# MACF1 (Microtubule actin crosslinking factor 1), Gallus gallus

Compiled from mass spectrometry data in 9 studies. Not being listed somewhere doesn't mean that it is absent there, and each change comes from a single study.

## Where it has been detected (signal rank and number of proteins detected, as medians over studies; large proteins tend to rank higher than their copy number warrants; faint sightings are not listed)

• bursa of Fabricius (Gallus gallus with Reticuloendotheliosis virus); #48 of 5600 (1 study)
• embryonic fibroblasts; #170 of 2300 (1 study)
• DT40 cells; #410 of 5100 (2 studies, 260 to 560)
• brain; #720 of 6300 (1 study)
• midbrain; #1100 of 5800 (1 study)
• chondrogenic micromass culture; #1700 of 5900 (1 study)
• liver; #1800 of 5300 (1 study)

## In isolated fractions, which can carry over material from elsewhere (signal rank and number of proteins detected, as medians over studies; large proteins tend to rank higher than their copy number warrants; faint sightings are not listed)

• DT40 cells, chromatin; #660 of 4200 (1 study)

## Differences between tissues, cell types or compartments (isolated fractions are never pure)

• Gallus gallus embryo cells | migrasomes (trypsin) vs cell body | 1.4-fold lower (n=2)